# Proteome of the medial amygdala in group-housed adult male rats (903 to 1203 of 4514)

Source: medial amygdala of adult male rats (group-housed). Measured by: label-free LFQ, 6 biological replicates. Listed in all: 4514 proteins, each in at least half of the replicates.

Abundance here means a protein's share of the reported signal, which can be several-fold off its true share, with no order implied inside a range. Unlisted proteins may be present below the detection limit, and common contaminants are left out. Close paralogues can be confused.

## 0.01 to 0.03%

| symbol | protein name |
| --- | --- |
| A0A0G2JSQ4 |  |
| A0A0G2JVG3 | Pyruvate kinase |
| Acat2 | Acetyl-CoA acetyltransferase, cytosolic |
| Acot9 | Acyl-CoA thioesterase 9 |
| Acsl1 | Long-chain-fatty-acid--CoA ligase 1 |
| Acss1 | Acetyl-coenzyme A synthetase |
| Actbl2 | Actin, beta-like 2 |
| Actn2 | Actinin alpha 2 |
| Adgrl1 | Adhesion G protein-coupled receptor L1 |
| Adsl | Adenylosuccinate lyase |
| Afdn | Afadin |
| Afg3l2 | AFG3 like matrix AAA peptidase subunit 2 |
| Ahnak | AHNAK nucleoprotein |
| Ak5 | Adenylate kinase isoenzyme 5 |
| Akr7a2 | Aflatoxin B1 aldehyde reductase member 2 |
| Alg2 | Alpha-1,3/1,6-mannosyltransferase ALG2 |
| Anxa5 | Annexin A5 |
| Ap1m1 | AP-1 complex subunit mu-1 |
| App | Amyloid-beta precursor protein |
| Arhgap1 | Rho GTPase activating protein 1 |
| Arhgap35 | Rho GTPase-activating protein 35 |
| Arhgap44 | Rho GTPase-activating protein 44 |
| Arl8a | ADP-ribosylation factor like GTPase 8A |
| Arrb1 | Beta-arrestin-1 |
| Atp5mg | ATP synthase F(0) complex subunit g, mitochondrial |
| Atp5mk | ATP synthase F(0) complex subunit k, mitochondrial |
| Atp6ap1 | V-type proton ATPase subunit S1 |
| Atpaf1 | ATP synthase mitochondrial F1 complex assembly factor 1 |
| Blmh | Bleomycin hydrolase |
| Blvra | Biliverdin reductase A |
| Camk1d | calcium/calmodulin-dependent protein kinase |
| Capns1 | Calpain small subunit 1 |
| Cbs | Cystathionine beta-synthase |
| Cd47 | Leukocyte surface antigen CD47 |
| Cd59 | CD59 glycoprotein |
| Cd81 | CD81 antigen |
| Cdc37 | Hsp90 co-chaperone Cdc37 |
| Cdh2 | Cadherin-2 |
| Cds2 | Phosphatidate cytidylyltransferase 2 |
| Chchd3 | Coiled-coil-helix-coiled-coil-helix domain containing 3 |
| Chl1 | Neural cell adhesion molecule L1-like protein |
| Chordc1 | Cysteine and histidine-rich domain-containing protein 1 |
| Cit | Citron rho-interacting kinase |
| Clpp | ATP-dependent Clp protease proteolytic subunit |
| Copb2 | Coatomer subunit beta' |
| Cops2 | COP9 signalosome complex subunit 2 |
| Cops3 | COP9 signalosome complex subunit 3 |
| Cox7a2l | Cytochrome c oxidase subunit 7A2-like, mitochondrial |
| Cplx2 | Complexin-2 |
| Cpne7 | Copine-7 |
| Crk | Adapter molecule crk |
| Csde1 | Cold shock domain-containing protein E1 |
| Csnk2b | Casein kinase II subunit beta |
| Cspg5 | Chondroitin sulfate proteoglycan 5 |
| Cst3 | Cystatin-C |
| Ctnna1 | Catenin alpha-1 |
| Cul2 | Cullin 2 |
| Cul5 | Cullin-5 |
| Cyb5r3 | NADH-cytochrome b5 reductase 3 |
| Cyfip1 | Cytoplasmic FMR1-interacting protein |
| Cyp46a1 | Cyp46a1 protein |
| Dbt | Dihydrolipoamide acetyltransferase component of pyruvate dehydrogenase complex |
| Dctn4 | Dynactin subunit 4 |
| Ddost | Dolichyl-diphosphooligosaccharide--protein glycosyltransferase 48 kDa subunit |
| Diras2 |  |
| Dnaja2 | DnaJ homolog subfamily A member 2 |
| Dnpep | Aspartyl aminopeptidase |
| Dpp3 | Dipeptidyl peptidase 3 |
| Dusp3 | Dual specificity protein phosphatase |
| Dync1li2 | Cytoplasmic dynein 1 light intermediate chain 2 |
| Eef1b2 | Elongation factor 1-beta |
| Eef1d | Elongation factor 1-delta |
| Efhd2 | EF-hand domain-containing protein D2 |
| Ehd1 | EH domain-containing protein 1 |
| Eif2s3 | Eukaryotic translation initiation factor 2 subunit 3, X-linked |
| Eif3a | Eukaryotic translation initiation factor 3 subunit A |
| Eif3b | Eukaryotic translation initiation factor 3 subunit B |
| Eif4g1 | Eukaryotic translation initiation factor 4 gamma 1 |
| Eif5 | Eukaryotic translation initiation factor 5 |
| Elavl1 | ELAV-like protein 1 |
| Elob | Elongin-B |
| Epm2aip1 | EPM2A interacting protein 1 |
| Eps15l1 | Epidermal growth factor receptor substrate 15-like 1 |
| Erlin2 | Erlin-2 |
| Erp44 |  |
| Fahd2a | Oxaloacetate tautomerase Fahd2a, mitochondrial |
| Fam49a |  |
| Farp1 | FERM, ARHGEF and pleckstrin domain-containing protein 1 |
| Fbxo2 |  |
| Fhl1 | Four and a half LIM domains protein 1 |
| Fis1 | Mitochondrial fission 1 protein |
| Flna |  |
| Folh1 | Glutamate carboxypeptidase 2 |
| G3bp2 | Ras GTPase-activating protein-binding protein 2 |
| Gabrb3 | Gamma-aminobutyric acid receptor subunit beta-3 |
| Gas7 | Growth arrest-specific protein 7 |
| Gdap1l1 | Ganglioside-induced differentiation-associated protein 1-like 1 |
| Get3 | ATPase Get3 |
| Glod4 | Glyoxalase domain-containing protein 4 |
| Gpd1 | Glycerol-3-phosphate dehydrogenase [NAD(+)], cytoplasmic |
| Gps1 | COP9 signalosome complex subunit 1 |
| Gria1 | Glutamate receptor 1 |
| Grin2b | Glutamate receptor ionotropic, NMDA 2B |
| Grk2 | Beta-adrenergic receptor kinase 1 |
| Gsn | Gelsolin |
| Hacd3 | Very-long-chain (3R)-3-hydroxyacyl-CoA dehydratase |
| Hgs | Hepatocyte growth factor-regulated tyrosine kinase substrate |
| Hnrnpa0 | Heterogeneous nuclear ribonucleoprotein A0 |
| Hnrnpul2 | Heterogeneous nuclear ribonucleoprotein U-like 2 |
| Hsd17b4 | Peroxisomal multifunctional enzyme type 2 |
| Huwe1 | HECT, UBA and WWE domain containing E3 ubiquitin protein ligase 1 |
| Ipo7 | Importin 7 |
| Itpa | Inosine triphosphate pyrophosphatase |
| Kars1 | Lysine--tRNA ligase |
| Klc1 | Kinesin light chain 1 |
| Klc2 | Kinesin light chain |
| Lama5 | Laminin subunit alpha-5 |
| Lin7a | Protein lin-7 homolog A |
| Lmnb2 | Lamin B2 |
| Lrrc47 | Leucine rich repeat containing 47 |
| Lrrc7 | Leucine-rich repeat-containing protein 7 |
| Mag | Myelin-associated glycoprotein |
| Mal2 | MAL2A |
| Mecp2 | Methyl-CpG-binding protein 2 |
| Mfn2 | Mitofusin-2 |
| Mif | Macrophage migration inhibitory factor |
| Msn | Moesin |
| Mt-nd4 | NADH-ubiquinone oxidoreductase chain 4 |
| Mtcl3 | MTCL family member 3 |
| Mthfd1l | Monofunctional C1-tetrahydrofolate synthase, mitochondrial |
| Mtor | Serine/threonine-protein kinase mTOR |
| Mtx2 | Metaxin 2 |
| Myo18a | Unconventional myosin-XVIIIa |
| Myo6 | Unconventional myosin-VI |
| Naca | Naca protein |
| Nans | N-acetylneuraminate-9-phosphate synthase |
| Nceh1 | Neutral cholesterol ester hydrolase 1 |
| Ndufa11 | NADH dehydrogenase [ubiquinone] 1 alpha subcomplex subunit 11 |
| Ndufb4 | NADH dehydrogenase [ubiquinone] 1 beta subcomplex subunit 4 |
| Ndufb5 | NADH dehydrogenase [ubiquinone] 1 beta subcomplex subunit 5, mitochondrial |
| Ndufb9 | NADH dehydrogenase [ubiquinone] 1 beta subcomplex subunit 9 |
| Ndufc2 | NADH dehydrogenase [ubiquinone] 1 subunit C2 |
| Ndufs8 | NADH dehydrogenase [ubiquinone] iron-sulfur protein 8, mitochondrial |
| Ndufv3 | NADH:ubiquinone oxidoreductase subunit V3 |
| Necab2 | N-terminal EF-hand calcium-binding protein 2 |
| Nid1 | Nidogen 1 |
| Nipsnap2 | Glioblastoma amplified sequence |
| Nit2 | Omega-amidase NIT2 |
| Nt5dc3 | 5'-nucleotidase domain containing 3 |
| Ntrk2 | BDNF/NT-3 growth factors receptor |
| Nudt3 | Diphosphoinositol polyphosphate phosphohydrolase 1 |
| Ogdhl | 2-oxoglutarate dehydrogenase-like, mitochondrial |
| Pa2g4 | Proliferation-associated protein 2G4 |
| Pafah1b3 | Platelet-activating factor acetylhydrolase IB subunit alpha1 |
| Pcca | Propionyl-CoA carboxylase alpha chain, mitochondrial |
| Pcdh1 | Protocadherin 1 |
| Pde1a | Phosphodiesterase |
| Phpt1 |  |
| Pithd1 |  |
| Plxna4 | Plexin-A4 |
| Ppa2 | inorganic diphosphatase |
| Ppfia2 | PTPRF interacting protein alpha 2 |
| Ppm1a | Protein phosphatase 1A |
| Ppm1e | Protein phosphatase 1E |
| Ppme1 | Protein phosphatase methylesterase 1 |
| Ppp1r9a | Neurabin-1 |
| Ppp2r5d | Serine/threonine-protein phosphatase 2A 56 kDa regulatory subunit |
| Prpf19 | Pre-mRNA-processing factor 19 |
| Psip1 | PC4 and SFRS1-interacting protein |
| Psma3 | Proteasome subunit alpha type-3 |
| Psmb2 | Proteasome subunit beta type-2 |
| Psmb4 | Proteasome subunit beta type-4 |
| Psmc1 | 26S proteasome regulatory subunit 4 |
| Psmc3 | 26S proteasome regulatory subunit 6A |
| Psmc4 | 26S proteasome regulatory subunit 6B |
| Psmc6 | 26S proteasome regulatory subunit 10B |
| Psmd14 |  |
| Psmd4 |  |
| Psmd7 | Proteasome 26S subunit, non-ATPase 7 |
| Ptpn11 | Tyrosine-protein phosphatase non-receptor type 11 |
| Ptprs | Receptor-type tyrosine-protein phosphatase S |
| Rab18 | Ras-related protein Rab-18 |
| Rab1b | Ras-related protein Rab-1B |
| Rab21 | Ras-related protein Rab-21 |
| Rab35 | Ras-related protein Rab-35 |
| Rab3gap2 | RAB3 GTPase activating non-catalytic protein subunit 2 |
| Rabggta | Geranylgeranyl transferase type-2 subunit alpha |
| Rap1gap | Rap1 GTPase-activating protein |
| Rapgef2 | Rap guanine nucleotide exchange factor 2 |
| Rars1 | Arginine--tRNA ligase, cytoplasmic |
| Rasgrf1 | Ras-specific guanine nucleotide-releasing factor 1 |
| Rbm14 | RNA-binding protein 14 |
| Relch | RAB11-binding protein RELCH |
| Rida | 2-iminobutanoate/2-iminopropanoate deaminase |
| Rlc-a/Myl12b | Myosin regulatory light chain RLC-A |
| Rogdi | Protein rogdi homolog |
| Rpl11 | Large ribosomal subunit protein uL5 |
| Rpl13a | Large ribosomal subunit protein uL13 |
| Rpl14 | Large ribosomal subunit protein eL14 |
| Rpl18 | Large ribosomal subunit protein eL18 |
| Rpl23a | Large ribosomal subunit protein uL23 |
| Rpl24 | Large ribosomal subunit protein eL24 |
| Rpl30 | Large ribosomal subunit protein eL30 |
| Rpl6 | Large ribosomal subunit protein eL6 |
| Rplp2 | Large ribosomal subunit protein P2 |
| Rpn2 | Dolichyl-diphosphooligosaccharide--protein glycosyltransferase subunit 2 |
| Rps12 | Small ribosomal subunit protein eS12 |
| Rps13 | Small ribosomal subunit protein uS15 |
| Rps16 | Small ribosomal subunit protein uS9 |
| Rps20 | Small ribosomal subunit protein uS10 |
| Rps6 | Small ribosomal subunit protein eS6 |
| Rps6ka2 | Ribosomal protein S6 kinase |
| Ryr2 | Ryanodine receptor 2 |
| Sacm1l | Phosphatidylinositol-3-phosphatase SAC1 |
| Safb | Scaffold attachment factor B1 |
| Scg2 | Secretogranin-2 |
| Scn2b | Sodium channel regulatory subunit beta-2 |
| Scp2 | Sterol carrier protein 2 |
| Sdhc | Succinate dehydrogenase cytochrome b560 subunit, mitochondrial |
| Sec14l2 | SEC14-like protein 2 |
| Sec23a | Protein transport protein SEC23 |
| Serpinb6 |  |
| Sgsm1 | Small G protein signaling modulator 1 |
| Sgta | Small glutamine-rich tetratricopeptide repeat-containing protein alpha |
| Sh3gl3 | Endophilin-A3 |
| Sik3 | Serine/threonine-protein kinase SIK3 |
| Sirt5 | NAD-dependent protein deacylase sirtuin-5, mitochondrial |
| Skp1 | S-phase kinase-associated protein 1 |
| Slc25a13 | Electrogenic aspartate/glutamate antiporter SLC25A13, mitochondrial |
| Slc2a1 | Solute carrier family 2, facilitated glucose transporter member 1 |
| Slc2a3 | Solute carrier family 2, facilitated glucose transporter member 3 |
| Slc30a3 | Probable proton-coupled zinc antiporter SLC30A3 |
| Slc6a1 | Sodium- and chloride-dependent GABA transporter 1 |
| Slc6a9 | Sodium- and chloride-dependent glycine transporter 1 |
| Slk | non-specific serine/threonine protein kinase |
| Smap1 | Small ArfGAP 1 |
| Snx1 | Sorting nexin-1 |
| Snx2 | Sorting nexin-2 |
| Snx3 | Sorting nexin-3 |
| Sorbs2 | Sorbin and SH3 domain-containing protein 2 |
| Sparcl1 | SPARC-like protein 1 |
| Srgap3 | SLIT-ROBO Rho GTPase-activating protein 3 |
| Sri | LOC683667 protein |
| Srsf1 | Serine/arginine-rich splicing factor 1 |
| Stam | Signal transducing adaptor molecule |
| Strn | Striatin |
| Stx12 | Syntaxin-12 |
| Sub1 | Activated RNA polymerase II transcriptional coactivator p15 |
| Sugt1 | Protein SGT1 homolog |
| Syn3 | Synapsin-3 |
| Tanc2 | Protein TANC2 |
| Tbcb | Tubulin-folding cofactor B |
| Tceal6 | Transcription elongation factor A like 3 |
| Tecr | Very-long-chain enoyl-CoA reductase |
| Tmem30a | Cell cycle control protein 50A |
| Tomm40 | Mitochondrial import receptor subunit TOM40 homolog |
| Tppp3 | Tubulin polymerization-promoting protein family member 3 |
| Traf3 | TNF receptor-associated factor |
| Twf2 | Twinfilin actin-binding protein 2 |
| Ube2m |  |
| Uggt1 | UDP-glucose:glycoprotein glucosyltransferase 1 |
| Ugp2 | UTP--glucose-1-phosphate uridylyltransferase |
| Upf1 | Regulator of nonsense transcripts 1 |
| Usp7 | Ubiquitin carboxyl-terminal hydrolase 7 |
| Vcpip1 | Deubiquitinating protein VCPIP1 |
| Vps26b | VPS26 retromer complex component B |
| Vps29 | Vacuolar protein sorting-associated protein 29 |
| Wasf1 | Actin-binding protein WASF1 |
| Wdr37 | WD repeat-containing protein 37 |
| Wdr47 | WD repeat domain 47 |
| Wfs1 | Wolframin ER transmembrane glycoprotein |
| Xpo7 | Exportin 7 |

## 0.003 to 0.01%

| gene | protein name |
| --- | --- |
| Actr1b | Beta-centractin |
| Acy1a | Aminoacylase-1A |
| Adam23 | ADAM metallopeptidase domain 23 |
| Arl3 | ADP-ribosylation factor-like protein 3 |
| Ass1 | Argininosuccinate synthase |
| Cfl2 | Cofilin 2 |
| Ddah2 | Putative hydrolase DDAH2 |
| Ddx6 | Probable ATP-dependent RNA helicase DDX6 |
| Fbxl16 | F-box/LRR-repeat protein 16 |
| Fxyd6 | FXYD domain-containing ion transport regulator 6 |
| G6pdx | Glucose-6-phosphate 1-dehydrogenase |
| Hmox2 | Heme oxygenase 2 |
| Hnrnpll | Heterogeneous nuclear ribonucleoprotein L-like |
| Iars1 | Isoleucine--tRNA ligase, cytoplasmic |
| Mpi | Mannose-6-phosphate isomerase |
| Nckipsd | NCK interacting protein with SH3 domain |
| Nf1 | Neurofibromin |
| Npm1 | Nucleophosmin |
| Numbl | Numb-like protein |
| Padi2 | Protein-arginine deiminase type-2 |
| Pccb | Propionyl-CoA carboxylase beta chain, mitochondrial |
| Reep5 | Receptor expression-enhancing protein 5 |
| Rpl15 | Large ribosomal subunit protein eL15 |
| Rpl35 | Large ribosomal subunit protein uL29 |
| Sptbn4 | Spectrin, beta, non-erythrocytic 4 |
| Tmx1 | Thioredoxin-related transmembrane protein 1 |
| Tmx2 | Thioredoxin-related transmembrane protein 2 |
| Tnik | non-specific serine/threonine protein kinase |
| Unc13a | Protein unc-13 homolog A |